Protein changes in human ChiPS4 induced pluripotent stem cells after 48 hours of the SUMO E1 inhibitor ML792

ChiPS4 human induced pluripotent stem cells were exposed to 400 nM ML792 for 48 hours and compared with DMSO-treated cells by label-free proteomics of whole-cell extracts. ML792 selectively inhibits the SUMO-activating enzyme, which prevents new SUMOylation and lets cellular proteases strip SUMO from its many chromatin-associated targets. Over this period the cells remain viable but begin to lose pluripotency markers.

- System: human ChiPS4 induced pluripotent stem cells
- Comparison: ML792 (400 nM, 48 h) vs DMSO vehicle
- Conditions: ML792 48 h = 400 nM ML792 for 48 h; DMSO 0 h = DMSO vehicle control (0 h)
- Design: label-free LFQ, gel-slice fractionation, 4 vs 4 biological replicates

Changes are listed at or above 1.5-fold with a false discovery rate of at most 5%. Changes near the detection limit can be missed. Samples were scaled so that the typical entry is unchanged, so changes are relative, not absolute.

Of 4328 proteins compared, 27 were higher and 31 lower in “ML792 48 h” than in “DMSO 0 h”.

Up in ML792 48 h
- CCT5 [P48643]; 5.4x, 4/4 agree, q=0.0005
- GDF15 [Q99988]; 3.3x, 4/4 agree, q=0.02
- NID1 [P14543]; 3.1x, 4/4 agree, q=0.0002
- DDX43 [Q9NXZ2]; 3x, 4/4 agree, q=0.004
- FLT1 [P17948]; 3x, 3/3 agree, q=0.01
- HSPB1 [P04792]; 2.8x, 4/4 agree, q=0.009
- SLC29A1 [Q99808]; 2.5x, 4/4 agree, q=0.0008
- FAM83D [Q9H4H8]; 2.4x, 4/4 agree, q=0.008
- ASMTL [O95671]; 2.4x, 4/4 agree, q=0.003
- MB21D2 [Q8IYB1]; 2.2x, 4/4 agree, q=0.02
- UHRF1 [Q96T88]; 2.2x, 4/4 agree, q=0.03
- SFN [P31947]; 2.1x, 3/3 agree, q=0.03
- HSPH1 [Q92598]; 2.1x, 4/4 agree, q=0.01
- PDP1 [Q9P0J1]; 2.1x, 4/4 agree, q=0.03
- CGAS [Q8N884]; 1.9x, 4/4 agree, q=0.02
- RIPK1 [Q13546]; 1.9x, 4/4 agree, q=0.04
- CCNB1 [P14635]; 1.9x, 4/4 agree, q=0.03
- KIFC1 [Q9BW19]; 1.9x, 4/4 agree, q=0.03
- HMGCS1 [Q01581]; 1.8x, 4/4 agree, q=0.009
- CAV1 [E9PCT5]; 1.8x, 4/4 agree, q=0.03
- ENO2 [P09104]; 1.8x, 4/4 agree, q=0.02
- NT5C2 [P49902]; 1.8x, 4/4 agree, q=0.03

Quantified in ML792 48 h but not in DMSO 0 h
- PRAME Melanoma antigen preferentially expressed in tumors [P78395]; 4/4 replicates
- ACTN4 [K7EJH8]; 4/4 replicates
- CA8 Carbonic anhydrase-related protein [P35219]; 4/4 replicates
- EXOC7 Exocyst complex component 7 [Q9UPT5]; 4/4 replicates
- TNFRSF10B Tumor necrosis factor receptor superfamily member 10B [O14763]; 4/4 replicates

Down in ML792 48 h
- TNC [P24821]; 6.8x, 4/4 agree, q=0.0002
- HMOX1 [P09601]; 4.7x, 4/4 agree, q=0.03
- H1-10 [Q92522]; 2.6x, 4/4 agree, q=0.001
- FREM2 [Q5SZK8]; 2.6x, 4/4 agree, q=0.03
- H1-1 [Q02539]; 2.4x, 4/4 agree, q=0.004
- TNFRSF8 [P28908]; 2.4x, 4/4 agree, q=0.03
- GJA1 [P17302]; 2.1x, 4/4 agree, q=0.006
- SALL3 [Q9BXA9]; 2.1x, 3/3 agree, q=0.04
- COL14A1 [Q05707]; 2.1x, 4/4 agree, q=0.01
- H1-5 [P16401]; 2x, 4/4 agree, q=0.008
- PODXL [O00592]; 1.9x, 4/4 agree, q=0.03
- ZNF106 [Q9H2Y7]; 1.9x, 4/4 agree, q=0.02
- VAT1L [Q9HCJ6]; 1.9x, 4/4 agree, q=0.03
- CRYBG1 [Q9Y4K1]; 1.8x, 4/4 agree, q=0.03
- H1-4 [P10412]; 1.8x, 4/4 agree, q=0.02
- ARFGEF1 [Q9Y6D6]; 1.8x, 4/4 agree, q=0.03
- MIA3 [Q5JRA6]; 1.8x, 4/4 agree, q=0.03
- GLUL [P15104]; 1.8x, 4/4 agree, q=0.03
- ASS1 [P00966]; 1.8x, 4/4 agree, q=0.04
- ADSS2 [P30520]; 1.7x, 4/4 agree, q=0.03
- UBR4 [Q5T4S7]; 1.7x, 4/4 agree, q=0.04
- RCN1 [Q15293]; 1.7x, 4/4 agree, q=0.04
- SEMA6A [Q9H2E6]; 1.7x, 4/4 agree, q=0.04
- RIF1 [Q5UIP0]; 1.7x, 4/4 agree, q=0.05
- PRPSAP2 [O60256]; 1.6x, 4/4 agree, q=0.05
- EPHX1 [P07099]; 1.6x, 4/4 agree, q=0.04
- DPPA4 [Q7L190]; 1.6x, 4/4 agree, q=0.05

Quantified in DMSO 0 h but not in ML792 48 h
- H1-3 [P16402]; 4/4 replicates
- MND1 [Q9BWT6]; 4/4 replicates
- BLTP3A [Q6BDS2]; 4/4 replicates
- ZRANB2 [O95218]; 4/4 replicates

Linker histones H1.1, H1.4, H1.5 and H1.10 are lower, and H1.3 is not detected in treated cells. The pluripotency-associated proteins DPPA4 and podocalyxin decline modestly and tenascin drops sharply. Stress and p53-linked proteins such as GDF15, TNFRSF10B and the heat shock proteins HSPB1 and HSPH1 rise, alongside the DNA sensor cGAS.